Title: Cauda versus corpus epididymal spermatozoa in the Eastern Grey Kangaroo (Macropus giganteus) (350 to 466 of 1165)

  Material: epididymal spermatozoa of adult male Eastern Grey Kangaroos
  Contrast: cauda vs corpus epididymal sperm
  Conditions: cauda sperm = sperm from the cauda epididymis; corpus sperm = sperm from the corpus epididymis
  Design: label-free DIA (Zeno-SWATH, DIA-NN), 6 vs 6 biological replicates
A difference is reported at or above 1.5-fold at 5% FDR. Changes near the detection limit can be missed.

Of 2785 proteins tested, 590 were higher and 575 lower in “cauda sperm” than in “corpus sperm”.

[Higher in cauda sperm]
Axonemal dynein light intermediate polypeptide 1 (DNALI1) from Phascolarctos cinereus: 2-fold, 6/6 agree, q=0.0002; Cytochrome c oxidase subunit 5A, mitochondrial (LOC114042642) from Vombatus ursinus: 2-fold, 6/6 agree, q=0.0005; Fibrous sheath CABYR-binding protein-like (LOC110220707) from Phascolarctos cinereus: 2-fold, 6/6 agree, q=0.0002; Dynein axonemal heavy chain 17 (DNAH17) from Vombatus ursinus: 2-fold, 6/6 agree, q=0.0002; Cilia- and flagella-associated protein 52 (CFAP52) from Phascolarctos cinereus: 2-fold, 6/6 agree, q=0.0002; Solute carrier family 25 member 41 (SLC25A41) from Vombatus ursinus: 2-fold, 3/3 agree, q=0.006; Isovaleryl-CoA dehydrogenase, mitochondrial (IVD) from Vombatus ursinus: 2-fold, 5/5 agree, q=0.003; Phosphoglycerate kinase (LOC114037604) from Vombatus ursinus: 2-fold, 6/6 agree, q=0.0002; DnaJ homolog subfamily B member 13 (DNAJB13) from Phascolarctos cinereus: 2-fold, 6/6 agree, q=0.0002; Izumo sperm-egg fusion protein 1 isoform X1 (IZUMO1) from Phascolarctos cinereus: 2-fold, 6/6 agree, q=0.0003; Chromosome 4 open reading frame 33 (C4orf33) from Vombatus ursinus: 2-fold, 5/5 agree, q=0.0005; Cilia- and flagella-associated protein 45 (CFAP45) from Phascolarctos cinereus: 2-fold, 6/6 agree, q=0.0002; Sperm-associated antigen 6 (SPAG6) from Vombatus ursinus: 2-fold, 6/6 agree, q=0.0003; Complement component 1 Q subcomponent-binding protein, mitochondrial (C1QBP) from Vombatus ursinus: 2-fold, 6/6 agree, q=0.0007; Phosphatidylinositol transfer protein beta isoform (PITPNB) from Vombatus ursinus: 2-fold, 6/6 agree, q=0.001; ATP synthase subunit alpha (A0A4X2K447) from Vombatus ursinus: 2-fold, 6/6 agree, q=0.0001; LYR motif-containing protein 2 (LYRM2) from Phascolarctos cinereus: 2-fold, 6/6 agree, q=0.0003.
N-acyl-phosphatidylethanolamine-hydrolyzing phospholipase D (NAPEPLD) from Vombatus ursinus: 2-fold, 6/6 agree, q=0.001; Cytosol aminopeptidase (LAP3) from Vombatus ursinus: 2-fold, 6/6 agree, q=0.0002; N-acylglucosamine 2-epimerase (RENBP) from Phascolarctos cinereus: 2-fold, 6/6 agree, q=8e-05; Cilia- and flagella-associated protein 57 (CFAP57) from Phascolarctos cinereus: 2-fold, 4/4 agree, q=0.001; NAD(P)H-hydrate epimerase (NAXE) from Vombatus ursinus: 2-fold, 6/6 agree, q=0.0002; Cytochrome b-c1 complex subunit 8 (UQCRQ) from Vombatus ursinus: 2-fold, 6/6 agree, q=0.0005; Electron transfer flavoprotein subunit beta (ETFB) from Vombatus ursinus: 2-fold, 6/6 agree, q=0.0002; Alanine aminotransferase 1 (LOC114039868) from Vombatus ursinus: 2-fold, 5/5 agree, q=0.001; Calponin-homology (CH) domain-containing protein (SPEF2) from Vombatus ursinus: 2-fold, 5/5 agree, q=0.004; Leucine rich repeat containing 71 (LRRC71) from Vombatus ursinus: 2-fold, 6/6 agree, q=0.0004; Cytochrome c oxidase subunit 6C (LOC114034326) from Vombatus ursinus: 2-fold, 6/6 agree, q=0.0003; peptidylprolyl isomerase (FKBP14) from Phascolarctos cinereus: 2-fold, 5/5 agree, q=0.004; Dynein regulatory complex protein 10 (IQCD) from Vombatus ursinus: 2-fold, 5/5 agree, q=0.005; Cilia- and flagella-associated protein 206 (CFAP206) from Phascolarctos cinereus: 2-fold, 6/6 agree, q=0.0005; Sodium-coupled neutral amino acid transporter 1-like (LOC110199033) from Phascolarctos cinereus: 2-fold, 5/5 agree, q=0.0004; Sperm acrosome associated 9 (SPACA9) from Vombatus ursinus: 2-fold, 6/6 agree, q=0.0007; Spermatosis associated 17 (SPATA17) from Vombatus ursinus: 2-fold, 4/4 agree, q=0.003.
Mitochondrial fission factor (MFF) from Vombatus ursinus: 2-fold, 6/6 agree, q=0.0002; TUBA3D from Vombatus ursinus: 2-fold, 6/6 agree, q=0.0004; medium-chain acyl-CoA ligase (ACSM3) from Phascolarctos cinereus: 2-fold, 6/6 agree, q=0.0003; Ketimine reductase mu-crystallin (LOC114052413) from Vombatus ursinus: 2-fold, 6/6 agree, q=0.0001; Cysteine desulfurase (NFS1) from Vombatus ursinus: 2-fold, 6/6 agree, q=0.0002; Adenylate kinase 8 (AK8) from Phascolarctos cinereus: 2-fold, 6/6 agree, q=0.0003; Nucleoporin NUP53 (NUP35) from Phascolarctos cinereus: 2-fold, 5/5 agree, q=0.002; Lymphocyte expansion molecule isoform X1 (LEXM) from Phascolarctos cinereus: 2-fold, 4/4 agree, q=0.02; Uncharacterized protein LOC110202029 (LOC110202029) from Phascolarctos cinereus: 2-fold, 3/3 agree, q=0.01; Vacuole membrane protein 1 (VMP1) from Vombatus ursinus: 2-fold, 6/6 agree, q=0.0002; Sperm-associated antigen 16 protein (SPAG16) from Phascolarctos cinereus: 1.9-fold, 6/6 agree, q=0.0003; Radial spoke head protein 9 homolog (RSPH9) from Phascolarctos cinereus: 1.9-fold, 6/6 agree, q=0.0003; Extended synaptotagmin-2 (ESYT2) from Vombatus ursinus: 1.9-fold, 6/6 agree, q=0.0007; Biliverdin reductase B (BLVRB) from Vombatus ursinus: 1.9-fold, 6/6 agree, q=0.005; Gamma-glutamylaminecyclotransferase (GGACT) from Phascolarctos cinereus: 1.9-fold, 6/6 agree, q=0.0002; Serine/threonine/tyrosine interacting like 1 (STYXL1) from Vombatus ursinus: 1.9-fold, 6/6 agree, q=0.0005; Outer dynein arm-docking complex subunit 4 (TTC25) from Phascolarctos cinereus: 1.9-fold, 6/6 agree, q=0.0005.
Translin associated factor X interacting protein 1 (TSNAXIP1) from Vombatus ursinus: 1.9-fold, 4/4 agree, q=0.005; Dynein axonemal light chain 1 (DNAL1) from Vombatus ursinus: 1.9-fold, 6/6 agree, q=0.0002; Enoyl-CoA hydratase, mitochondrial (ECHS1) from Vombatus ursinus: 1.9-fold, 6/6 agree, q=0.0001; Cilia and flagella associated protein 77 (CFAP77) from Vombatus ursinus: 1.9-fold, 6/6 agree, q=0.0004; Protein S100-A14 (S100A14) from Phascolarctos cinereus: 1.9-fold, 4/4 agree, q=0.004; Ropporin-1A (ROPN1) from Phascolarctos cinereus: 1.9-fold, 6/6 agree, q=0.0006; Phospholipid-transporting ATPase (ATP8B3) from Vombatus ursinus: 1.9-fold, 3/3 agree, q=0.02; Ras-related protein Rab-2A (RAB2A) from Phascolarctos cinereus: 1.9-fold, 6/6 agree, q=0.0008.

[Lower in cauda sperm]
Protein transport protein Sec24D (SEC24D) from Phascolarctos cinereus: 2-fold, 5/5 agree, q=0.0003; Large ribosomal subunit protein uL13 (RPL13A) from Phascolarctos cinereus: 2-fold, 6/6 agree, q=0.0009; Protein transport protein Sec61 subunit beta (SEC61B) from Phascolarctos cinereus: 2-fold, 6/6 agree, q=0.0004; RalBP1-associated Eps domain-containing protein 2 isoform X1 (REPS2) from Phascolarctos cinereus: 2-fold, 3/3 agree, q=0.02; Acidic leucine-rich nuclear phosphoprotein 32 family member (ANP32A) from Phascolarctos cinereus: 2-fold, 6/6 agree, q=0.0007; Small ribosomal subunit protein uS7 (RPS5) from Vombatus ursinus: 2-fold, 6/6 agree, q=0.0002; Methanethiol oxidase (SELENBP1) from Phascolarctos cinereus: 2-fold, 6/6 agree, q=0.002; Nucleosome assembly protein 1-like 1 isoform X1 (NAP1L1) from Phascolarctos cinereus: 2-fold, 6/6 agree, q=0.0003; Microtubule-associated protein (MAP4) from Phascolarctos cinereus: 2-fold, 5/5 agree, q=0.001; 60S ribosomal protein L18a (RPL18A) from Phascolarctos cinereus: 2-fold, 6/6 agree, q=0.0006; Phosphoglucomutase-1 (PGM1) from Phascolarctos cinereus: 2-fold, 6/6 agree, q=0.0006; Signal peptidase complex subunit 3 (SPCS3) from Vombatus ursinus: 2-fold, 6/6 agree, q=0.0003; Chloride intracellular channel protein (CLIC1) from Phascolarctos cinereus: 2-fold, 6/6 agree, q=0.0001; Glucosidase 2 subunit beta (PRKCSH) from Vombatus ursinus: 2-fold, 6/6 agree, q=0.0005; Protein transport protein SEC23 (SEC23B) from Vombatus ursinus: 2-fold, 6/6 agree, q=0.0004; Signal peptidase complex subunit 1 (SPCS1) from Phascolarctos cinereus: 2-fold, 5/5 agree, q=0.003; Large ribosomal subunit protein uL11 (RPL12) from Vombatus ursinus: 2-fold, 6/6 agree, q=0.0009; Thioredoxin domain-containing protein 5 (TXNDC5) from Phascolarctos cinereus: 2-fold, 6/6 agree, q=0.0002; Sialidase-1 (NEU1) from Phascolarctos cinereus: 2-fold, 6/6 agree, q=0.008; 60S ribosomal protein L18 (RPL18) from Phascolarctos cinereus: 2-fold, 6/6 agree, q=0.0009; Myosin light chain 9 (MYL9) from Vombatus ursinus: 2-fold, 6/6 agree, q=0.0008.
Small ribosomal subunit protein uS10 (RPS20) from Phascolarctos cinereus: 2-fold, 6/6 agree, q=0.0005; 60S ribosomal protein L36 (RPL36) from Vombatus ursinus: 2-fold, 6/6 agree, q=0.0001; Dolichyl-diphosphooligosaccharide--protein glycosyltransferase 48 kDa subunit (DDOST) from Vombatus ursinus: 2-fold, 6/6 agree, q=0.0002; Vesicular integral-membrane protein VIP36 (LMAN2) from Phascolarctos cinereus: 2-fold, 6/6 agree, q=0.0002; Eukaryotic translation initiation factor 3 subunit D (EIF3D) from Vombatus ursinus: 2-fold, 6/6 agree, q=0.0005; Cadherin-1 (CDH1) from Phascolarctos cinereus: 2-fold, 6/6 agree, q=0.0004; Protein transport protein Sec31A (SEC31A) from Vombatus ursinus: 2-fold, 5/5 agree, q=0.0004; Tropomyosin alpha-4 chain isoform X2 (TPM4) from Phascolarctos cinereus: 2-fold, 5/5 agree, q=0.004; Ubiquitin-associated protein 2-like isoform X10 (UBAP2L) from Phascolarctos cinereus: 2-fold, 2/2 agree, q=0.05; Bridging integrator 1 (BIN1) from Vombatus ursinus: 2-fold, 6/6 agree, q=0.0006; Sterol-4-alpha-carboxylate 3-dehydrogenase, decarboxylating (NSDHL) from Phascolarctos cinereus: 2-fold, 6/6 agree, q=0.0006; Serine--tRNA ligase, cytoplasmic (SARS) from Phascolarctos cinereus: 1.9-fold, 6/6 agree, q=0.0002; RNA-binding protein 47 (RBM47) from Vombatus ursinus: 1.9-fold, 5/5 agree, q=0.009; Coatomer subunit beta (COPB1) from Vombatus ursinus: 1.9-fold, 6/6 agree, q=0.0003; Annexin (ANXA13) from Vombatus ursinus: 1.9-fold, 6/6 agree, q=0.001; ADP-ribosylation factor-like protein 1 (ARL1) from Phascolarctos cinereus: 1.9-fold, 6/6 agree, q=0.0005; Small ribosomal subunit protein eS17 (RPS17) from Phascolarctos cinereus: 1.9-fold, 6/6 agree, q=0.0003; DnaJ homolog subfamily A member 2 (DNAJA2) from Vombatus ursinus: 1.9-fold, 6/6 agree, q=0.004; Phosphatidylinositol 5-phosphate 4-kinase type-2 gamma (PIP4K2C) from Vombatus ursinus: 1.9-fold, 3/3 agree, q=0.01; Small ribosomal subunit protein uS9 (RPS16) from Phascolarctos cinereus: 1.9-fold, 6/6 agree, q=0.001; Hormone-sensitive lipase (LOC114040472) from Vombatus ursinus: 1.9-fold, 5/6 agree, q=0.006.
ATP-citrate synthase (ACLY) from Vombatus ursinus: 1.9-fold, 6/6 agree, q=0.0003; S-adenosylmethionine synthase (MAT2A) from Vombatus ursinus: 1.9-fold, 6/6 agree, q=0.0004; Aminopeptidase (ERAP1) from Vombatus ursinus: 1.9-fold, 6/6 agree, q=0.001; 40S ribosomal protein S27 (RPS27L) from Phascolarctos cinereus: 1.9-fold, 6/6 agree, q=0.0004; Sorcin (SRI) from Vombatus ursinus: 1.9-fold, 6/6 agree, q=0.0003; Alkylglycerone-phosphate synthase (AGPS) from Vombatus ursinus: 1.9-fold, 5/6 agree, q=0.01; Large ribosomal subunit protein uL2 (RPL8) from Vombatus ursinus: 1.9-fold, 5/6 agree, q=0.002; Signal transducer and activator of transcription (LOC110198414) from Phascolarctos cinereus: 1.9-fold, 6/6 agree, q=0.001; Dynactin subunit 1 (DCTN1) from Vombatus ursinus: 1.9-fold, 6/6 agree, q=0.0007; ADP/ATP translocase (SLC25A4) from Vombatus ursinus: 1.9-fold, 5/5 agree, q=0.001; Microtubule-associated protein (MAP4) from Vombatus ursinus: 1.9-fold, 6/6 agree, q=0.0005; Calcyphosin isoform X2 (CAPS) from Phascolarctos cinereus: 1.9-fold, 4/4 agree, q=0.002; 60S ribosomal protein L27 (RPL27) from Vombatus ursinus: 1.9-fold, 6/6 agree, q=0.003; Store-operated calcium entry-associated regulatory factor (SARAF) from Phascolarctos cinereus: 1.9-fold, 4/5 agree, q=0.006; Large ribosomal subunit protein uL15 (RPL27A) from Phascolarctos cinereus: 1.9-fold, 6/6 agree, q=0.0005; Ribokinase (RBKS) from Vombatus ursinus: 1.9-fold, 5/5 agree, q=0.0007.